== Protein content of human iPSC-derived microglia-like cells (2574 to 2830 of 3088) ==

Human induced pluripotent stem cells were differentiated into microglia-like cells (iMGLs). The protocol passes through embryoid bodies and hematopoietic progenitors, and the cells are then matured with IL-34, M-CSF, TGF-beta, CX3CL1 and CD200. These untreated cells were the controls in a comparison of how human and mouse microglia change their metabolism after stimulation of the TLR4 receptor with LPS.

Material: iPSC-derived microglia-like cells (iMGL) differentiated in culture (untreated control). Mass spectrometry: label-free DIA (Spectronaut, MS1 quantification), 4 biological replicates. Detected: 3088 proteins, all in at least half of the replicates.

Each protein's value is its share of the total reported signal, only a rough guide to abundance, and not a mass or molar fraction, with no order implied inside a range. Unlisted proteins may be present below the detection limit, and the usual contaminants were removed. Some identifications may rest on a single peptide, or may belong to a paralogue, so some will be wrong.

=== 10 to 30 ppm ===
AARS2 (Alanine--tRNA ligase, mitochondrial) [Q5JTZ9]; AASDHPPT (L-aminoadipate-semialdehyde dehydrogenase-phosphopantetheinyl transferase) [Q9NRN7]; ABCB8 (Mitochondrial potassium channel ATP-binding subunit) [Q9NUT2]; ABCC1 (Multidrug resistance-associated protein 1) [P33527]; ABCC10 (ATP-binding cassette sub-family C member 10) [Q5T3U5]; ACE (Angiotensin-converting enzyme) [P12821]; ACOX1 (Peroxisomal acyl-coenzyme A oxidase 1) [Q15067]; ACTL6A (Actin-like protein 6A) [O96019]; ADAM9 (Disintegrin and metalloproteinase domain-containing protein 9) [Q13443]; ADGRE5 (Adhesion G protein-coupled receptor E5) [P48960]; AGO3/AGO4/AGO2/… (Protein argonaute-3) [Q9H9G7]; AHR (Aryl hydrocarbon receptor) [P35869]; AKR1B10 (Aldo-keto reductase family 1 member B10) [O60218]; ALCAM (CD166 antigen) [Q13740].
ALDH3B1 (Aldehyde dehydrogenase family 3 member B1) [P43353]; ANKRD33B (Ankyrin repeat domain-containing protein 33B) [A6NCL7]; AP1S1 (AP-1 complex subunit sigma-1A) [P61966]; AP5B1 (AP-5 complex subunit beta-1) [Q2VPB7]; APH1A (Gamma-secretase subunit APH-1A) [Q96BI3]; ARFGAP3 (ADP-ribosylation factor GTPase-activating protein 3) [Q9NP61]; ARFGEF1 (Brefeldin A-inhibited guanine nucleotide-exchange protein 1) [Q9Y6D6]; ARHGAP27 (Rho GTPase-activating protein 27) [Q6ZUM4]; ARHGAP35 (Rho GTPase-activating protein 35) [Q9NRY4]; ARHGEF11 (Rho guanine nucleotide exchange factor 11) [O15085]; ATG12 (Ubiquitin-like protein ATG12) [O94817]; BAX (Apoptosis regulator BAX) [Q07812]; BPHL (Serine hydrolase BPHL) [Q86WA6]; BST1 (ADP-ribosyl cyclase/cyclic ADP-ribose hydrolase 2) [Q10588].
C8orf82 (UPF0598 protein C8orf82) [Q6P1X6]; CBL (E3 ubiquitin-protein ligase CBL) [P22681]; CC2D1B (Coiled-coil and C2 domain-containing protein 1B) [Q5T0F9]; CCDC127 (Coiled-coil domain-containing protein 127) [Q96BQ5]; CCDC51 (Mitochondrial potassium channel) [Q96ER9]; CDC42BPB (Serine/threonine-protein kinase MRCK beta) [Q9Y5S2]; CDK1 (Cyclin-dependent kinase 1) [P06493]; CEP170 (Centrosomal protein of 170 kDa) [Q5SW79]; CFI (Complement factor I) [P05156]; CHD4 (Chromodomain-helicase-DNA-binding protein 4) [Q14839]; CKB (Creatine kinase B-type) [P12277]; CNOT1 (CCR4-NOT transcription complex subunit 1) [A5YKK6]; COG7 (Conserved oligomeric Golgi complex subunit 7) [P83436]; COPG2 (Coatomer subunit gamma-2) [Q9UBF2].
COX6B1 (Cytochrome c oxidase subunit 6B1) [P14854]; CPSF1 (Cleavage and polyadenylation specificity factor subunit 1) [Q10570]; CPSF3 (Cleavage and polyadenylation specificity factor subunit 3) [Q9UKF6]; CPT1A (Carnitine O-palmitoyltransferase 1, liver isoform) [P50416]; CREG1 (Protein CREG1) [O75629]; CRNKL1 (Crooked neck-like protein 1) [Q9BZJ0]; CSF1 (Macrophage colony-stimulating factor 1) [P09603]; CTBP2 (C-terminal-binding protein 2) [P56545]; CTDP1 (RNA polymerase II subunit A C-terminal domain phosphatase) [Q9Y5B0]; CTSL (Procathepsin L) [P07711]; CWF19L1 (CWF19-like protein 1) [Q69YN2]; DDX39A (ATP-dependent RNA helicase DDX39A) [O00148]; DENND1B/DENND1C (DENN domain-containing protein 1B) [Q6P3S1]; DENND4C (DENN domain-containing protein 4C) [Q5VZ89].
DERA (Deoxyribose-phosphate aldolase) [Q9Y315]; DMAC2L (ATP synthase subunit s, mitochondrial) [Q99766]; DMXL1 (DmX-like protein 1) [Q9Y485]; DNAJC8 (DnaJ homolog subfamily C member 8) [O75937]; EEFSEC (Selenocysteine-specific elongation factor) [P57772]; EHBP1L1 (EH domain-binding protein 1-like protein 1) [Q8N3D4]; EIF2B4 (Translation initiation factor eIF2B subunit delta) [Q9UI10]; ELOC (Elongin-C) [Q15369]; ERMP1 (Endoplasmic reticulum metallopeptidase 1) [Q7Z2K6]; ESYT2 (Extended synaptotagmin-2) [A0FGR8]; EXOC4 (Exocyst complex component 4) [Q96A65]; F8A1 (40-kDa huntingtin-associated protein) [P23610]; FCGR3A (Low affinity immunoglobulin gamma Fc region receptor III-A) [P08637]; FDX1 (Adrenodoxin, mitochondrial) [P10109].
FLNB (Filamin-B) [O75369]; FLRT1 (Leucine-rich repeat transmembrane protein FLRT1) [Q9NZU1]; FN1 (Fibronectin) [P02751]; G3BP2 (Ras GTPase-activating protein-binding protein 2) [Q9UN86]; GAK (Cyclin-G-associated kinase) [O14976]; GALNT7 (N-acetylgalactosaminyltransferase 7) [Q86SF2]; GALT (Galactose-1-phosphate uridylyltransferase) [P07902]; GAMT (Guanidinoacetate N-methyltransferase) [Q14353]; GBF1 (Golgi-specific brefeldin A-resistance guanine nucleotide exchange factor 1) [Q92538]; GDAP2 (Ganglioside-induced differentiation-associated protein 2) [Q9NXN4]; GNG5 (Guanine nucleotide-binding protein G(I)/G(S)/G(O) subunit gamma-5) [P63218]; GPAT3 (Glycerol-3-phosphate acyltransferase 3) [Q53EU6]; GPAT4 (Glycerol-3-phosphate acyltransferase 4) [Q86UL3]; GRIPAP1 (GRIP1-associated protein 1) [Q4V328].
GSDMA (Gasdermin-A) [Q96QA5]; GSTM3 (Glutathione S-transferase Mu 3) [P21266]; GSTZ1 (Maleylacetoacetate isomerase) [O43708]; GTF2F1 (General transcription factor IIF subunit 1) [P35269]; GUK1 (Guanylate kinase) [Q16774]; HDDC2 (5'-deoxynucleotidase HDDC2) [Q7Z4H3]; HINT3 (Adenosine 5'-monophosphoramidase HINT3) [Q9NQE9]; HPS6 (BLOC-2 complex member HPS6) [Q86YV9]; HTRA1 (Serine protease HTRA1) [Q92743]; HTT (Huntingtin) [P42858]; IAH1 (Isoamyl acetate-hydrolyzing esterase 1 homolog) [Q2TAA2]; IGF2BP2 (Insulin-like growth factor 2 mRNA-binding protein 2) [Q9Y6M1]; IK (Protein Red) [Q13123]; INPPL1 (Phosphatidylinositol 3,4,5-trisphosphate 5-phosphatase 2) [O15357].
JUP (Junction plakoglobin) [P14923]; KIFBP (KIF-binding protein) [Q96EK5]; LAIR1 (Leukocyte-associated immunoglobulin-like receptor 1) [Q6GTX8]; LILRB2 (Leukocyte immunoglobulin-like receptor subfamily B member 2) [Q8N423]; LMAN2L (VIP36-like protein) [Q9H0V9]; LRCH1 (Leucine-rich repeat and calponin homology domain-containing protein 1) [Q9Y2L9]; LSM1 (U6 snRNA-associated Sm-like protein LSm1) [O15116]; LXN (Latexin) [Q9BS40]; MAN2C1 (Alpha-mannosidase 2C1) [Q9NTJ4]; MCMBP (Mini-chromosome maintenance complex-binding protein) [Q9BTE3]; MFF (Mitochondrial fission factor) [Q9GZY8]; MFN2 (Mitofusin-2) [O95140]; MIOS (GATOR2 complex protein MIOS) [Q9NXC5]; MMP24OS (Protein MMP24OS) [A0A0U1RRL7].
MMS19 (MMS19 nucleotide excision repair protein homolog) [Q96T76]; MON1B (Vacuolar fusion protein MON1 homolog B) [Q7L1V2]; MRPL18 (Large ribosomal subunit protein uL18m) [Q9H0U6]; MRPL2 (Large ribosomal subunit protein uL2m) [Q5T653]; MRPL23 (Large ribosomal subunit protein uL23m) [Q16540]; MRPL44 (Large ribosomal subunit protein mL44) [Q9H9J2]; MRPL47 (Large ribosomal subunit protein uL29m) [Q9HD33]; MRPL48 (Large ribosomal subunit protein mL48) [Q96GC5]; MRPL9 (Large ribosomal subunit protein bL9m) [Q9BYD2]; MRPS26 (Small ribosomal subunit protein mS26) [Q9BYN8]; MRPS31 (Small ribosomal subunit protein mS31) [Q92665]; MRPS6 (Small ribosomal subunit protein bS6m) [P82932]; MRPS7 (Small ribosomal subunit protein uS7m) [Q9Y2R9]; MTHFD2 (Bifunctional methylenetetrahydrofolate dehydrogenase/cyclohydrolase, mitochondrial) [P13995].
MTM1 (Myotubularin) [Q13496]; MTOR (Serine/threonine-protein kinase mTOR) [P42345]; MYO18A (Unconventional myosin-XVIIIa) [Q92614]; NAA25 (N-alpha-acetyltransferase 25, NatB auxiliary subunit) [Q14CX7]; NAPG (Gamma-soluble NSF attachment protein) [Q99747]; NDUFAF5 (Arginine-hydroxylase NDUFAF5, mitochondrial) [Q5TEU4]; NDUFV2 (NADH dehydrogenase [ubiquinone] flavoprotein 2, mitochondrial) [P19404]; NF2 (Merlin) [P35240]; NLRP7/NLRP2 (NACHT, LRR and PYD domains-containing protein 7) [Q8WX94]; NMNAT1 (Nicotinamide/nicotinic acid mononucleotide adenylyltransferase 1) [Q9HAN9]; NPEPL1 (Probable aminopeptidase NPEPL1) [Q8NDH3]; NUDT18 (8-oxo-dGDP phosphatase NUDT18) [Q6ZVK8]; NUMB (Protein numb homolog) [P49757]; NUP133 (Nuclear pore complex protein Nup133) [Q8WUM0].
NUP160 (Nuclear pore complex protein Nup160) [Q12769]; NUP88 (Nuclear pore complex protein Nup88) [Q99567]; NUP98 (Nuclear pore complex protein Nup98-Nup96) [P52948]; ODR4 (Protein odr-4 homolog) [Q5SWX8]; OPLAH (5-oxoprolinase) [O14841]; ORM1/ORM2 (Alpha-1-acid glycoprotein 1) [P02763]; OS9 (Protein OS-9) [Q13438]; P2RX7 (P2X purinoceptor 7) [Q99572]; PANK4 (4'-phosphopantetheine phosphatase) [Q9NVE7]; PARP4 (Protein mono-ADP-ribosyltransferase PARP4) [Q9UKK3]; PBXIP1 (Pre-B-cell leukemia transcription factor-interacting protein 1) [Q96AQ6]; PDK3 ([Pyruvate dehydrogenase (acetyl-transferring)] kinase isozyme 3, mitochondrial) [Q15120]; PDLIM2 (PDZ and LIM domain protein 2) [Q96JY6]; PFAS (Phosphoribosylformylglycinamidine synthase) [O15067].
PGM2L1 (Glucose 1,6-bisphosphate synthase) [Q6PCE3]; PGM3 (Phosphoacetylglucosamine mutase) [O95394]; PHKA2 (Phosphorylase b kinase regulatory subunit alpha, liver isoform) [P46019]; PIK3CG (Phosphatidylinositol 4,5-bisphosphate 3-kinase catalytic subunit gamma isoform) [P48736]; PIP4P2 (Type 2 phosphatidylinositol 4,5-bisphosphate 4-phosphatase) [Q8N4L2]; PLEKHA2 (Pleckstrin homology domain-containing family A member 2) [Q9HB19]; POLR2B (DNA-directed RNA polymerase II subunit RPB2) [P30876]; POLR2C (DNA-directed RNA polymerase II subunit RPB3) [P19387]; PPA1 (Inorganic pyrophosphatase) [Q15181]; PPP1R11 (E3 ubiquitin-protein ligase PPP1R11) [O60927]; PPP1R8 (Nuclear inhibitor of protein phosphatase 1) [Q12972]; PPP2R2D (Serine/threonine-protein phosphatase 2A 55 kDa regulatory subunit B delta isoform) [Q66LE6]; PPP4C (Serine/threonine-protein phosphatase 4 catalytic subunit) [P60510]; PPP4R1 (Serine/threonine-protein phosphatase 4 regulatory subunit 1) [Q8TF05].
PSMB10 (Proteasome subunit beta type-10) [P40306]; PSMG2 (Proteasome assembly chaperone 2) [Q969U7]; PTGR3 (Prostaglandin reductase 3) [Q8N4Q0]; PTPRO (Receptor-type tyrosine-protein phosphatase O) [Q16827]; PTX3 (Pentraxin-related protein PTX3) [P26022]; RAB3GAP1 (Rab3 GTPase-activating protein catalytic subunit) [Q15042]; RABGEF1 (Rab5 GDP/GTP exchange factor) [Q9UJ41]; RABL6 (Rab-like protein 6) [Q3YEC7]; RANBP3 (Ran-binding protein 3) [Q9H6Z4]; RAPH1 (Ras-associated and pleckstrin homology domains-containing protein 1) [Q70E73]; RASA1 (Ras GTPase-activating protein 1) [P20936]; RBM10 (RNA-binding protein 10) [P98175]; RCC1 (Regulator of chromosome condensation) [P18754]; REL (Proto-oncogene c-Rel) [Q04864].
RETREG2 (Reticulophagy regulator 2) [Q8NC44]; RNF170 (E3 ubiquitin-protein ligase RNF170) [Q96K19]; ROCK1 (Rho-associated protein kinase 1) [Q13464]; RPS15 (Small ribosomal subunit protein uS19) [P62841]; SAFB (Scaffold attachment factor B1) [Q15424]; SCYL2 (SCY1-like protein 2) [Q6P3W7]; SEH1L (Nucleoporin SEH1) [Q96EE3]; SELENOO (Protein adenylyltransferase SelO, mitochondrial) [Q9BVL4]; SERINC1 (Serine incorporator 1) [Q9NRX5]; SF3B6 (Splicing factor 3B subunit 6) [Q9Y3B4]; SFXN5 (Sideroflexin-5) [Q8TD22]; SGK3 (Serine/threonine-protein kinase Sgk3) [Q96BR1]; SIRPA/SIRPB1 (Tyrosine-protein phosphatase non-receptor type substrate 1) [P78324]; SKIC2 (Superkiller complex protein 2) [Q15477].
SLC16A10 (Monocarboxylate transporter 10) [Q8TF71]; SLC27A3 (Long-chain fatty acid transport protein 3) [Q5K4L6]; SLC29A3 (Equilibrative nucleoside transporter 3) [Q9BZD2]; SLC30A1 (Proton-coupled zinc antiporter SLC30A1) [Q9Y6M5]; SLC33A1 (Acetyl-coenzyme A transporter 1) [O00400]; SLC35B2 (Adenosine 3'-phospho 5'-phosphosulfate transporter 1) [Q8TB61]; SLC37A2 (Glucose-6-phosphate exchanger SLC37A2) [Q8TED4]; SMARCC2/SMARCC1 (SWI/SNF complex subunit SMARCC2) [Q8TAQ2]; SNAP29 (Synaptosomal-associated protein 29) [O95721]; SNRPC (U1 small nuclear ribonucleoprotein C) [P09234]; SNRPF (Small nuclear ribonucleoprotein F) [P62306]; SNRPGP15/SNRPG (Putative small nuclear ribonucleoprotein G-like protein 15) [A8MWD9]; SNX11 (Sorting nexin-11) [Q9Y5W9]; SOS2 (Son of sevenless homolog 2) [Q07890].
SOWAHD (Ankyrin repeat domain-containing protein SOWAHD) [A6NJG2]; SULT1A1 (Sulfotransferase 1A1) [P50225]; SUPT5H (Transcription elongation factor SPT5) [O00267]; TACC1 (Transforming acidic coiled-coil-containing protein 1) [O75410]; TAP1 (Antigen peptide transporter 1) [Q03518]; TARS2 (Threonine--tRNA ligase, mitochondrial) [Q9BW92]; TBC1D10A (TBC1 domain family member 10A) [Q9BXI6]; TBC1D2 (TBC1 domain family member 2A) [Q9BYX2]; TBC1D2B (TBC1 domain family member 2B) [Q9UPU7]; TBCD (Tubulin-specific chaperone D) [Q9BTW9]; TBK1 (Serine/threonine-protein kinase TBK1) [Q9UHD2]; TCEA1 (Transcription elongation factor A protein 1) [P23193]; TCERG1 (Transcription elongation regulator 1) [O14776]; TDRD6 (Tudor domain-containing protein 6) [O60522].
TECPR1 (Tectonin beta-propeller repeat-containing protein 1) [Q7Z6L1]; TNPO3 (Transportin-3) [Q9Y5L0]; TRADD (Tumor necrosis factor receptor type 1-associated DEATH domain protein) [Q15628]; TRAPPC11 (Trafficking protein particle complex subunit 11) [Q7Z392]; TRAPPC8 (Trafficking protein particle complex subunit 8) [Q9Y2L5]; TRIM26 (Tripartite motif-containing protein 26) [Q12899]; TRIM65 (E3 ubiquitin-protein ligase TRIM65) [Q6PJ69]; TRIP10 (Cdc42-interacting protein 4) [Q15642]; TRIP4 (Activating signal cointegrator 1) [Q15650]; TRNT1 (CCA tRNA nucleotidyltransferase 1, mitochondrial) [Q96Q11]; TRPM2 (Transient receptor potential cation channel subfamily M member 2) [O94759]; TYROBP (TYRO protein tyrosine kinase-binding protein) [O43914]; UBAC1 (Ubiquitin-associated domain-containing protein 1) [Q9BSL1]; UBE3A (Ubiquitin-protein ligase E3A) [Q05086].
UBE4A (Ubiquitin conjugation factor E4 A) [Q14139]; UGDH (UDP-glucose 6-dehydrogenase) [O60701]; UNC93B1 (Protein unc-93 homolog B1) [Q9H1C4]; USP39 (Ubiquitin carboxyl-terminal hydrolase 39) [Q53GS9]; UTRN (Utrophin) [P46939]; VPS39 (Vam6/Vps39-like protein) [Q96JC1]; VPS45 (Vacuolar protein sorting-associated protein 45) [Q9NRW7]; VPS8 (Vacuolar protein sorting-associated protein 8 homolog) [Q8N3P4]; WASHC2A (WASH complex subunit 2A) [Q641Q2]; WDFY2 (WD repeat and FYVE domain-containing protein 2) [Q96P53]; WDR26 (WD repeat-containing protein 26) [Q9H7D7]; WDR41 (WD repeat-containing protein 41) [Q9HAD4]; YIPF5 (Protein YIPF5) [Q969M3]; YTHDF3/YTHDF1/YTHDF2 (YTH domain-containing family protein 3) [Q7Z739].
ZFYVE16 (Zinc finger FYVE domain-containing protein 16) [Q7Z3T8]; ZFYVE26 (Zinc finger FYVE domain-containing protein 26) [Q68DK2]; ZNHIT6 (Box C/D snoRNA protein 1) [Q9NWK9]; ZPR1 (Zinc finger protein ZPR1) [O75312]; ZW10 (Centromere/kinetochore protein zw10 homolog) [O43264].